**CHLRE_08g378000v5 (DFDF domain-containing protein), Chlamydomonas reinhardtii**

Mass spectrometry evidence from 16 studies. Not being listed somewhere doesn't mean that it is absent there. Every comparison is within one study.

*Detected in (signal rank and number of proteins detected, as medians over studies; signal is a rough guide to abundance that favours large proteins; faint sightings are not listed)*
  cultured cells	rank 1300 of 2700 (16 studies, middle half 1100 to 1400)

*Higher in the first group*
  Chlamydomonas reinhardtii cells grown photoautotrophically in TP medium (strains CC-124, CC-125 and CC-4375 IFT46::YFP) | high light for 24 h vs normal light | 1.5x (n=12)

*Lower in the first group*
  Chlamydomonas reinhardtii CC-4349 cells grown photoautotrophically | very low CO2 (24 h) vs high CO2, in wild type | 1.8x (n=6)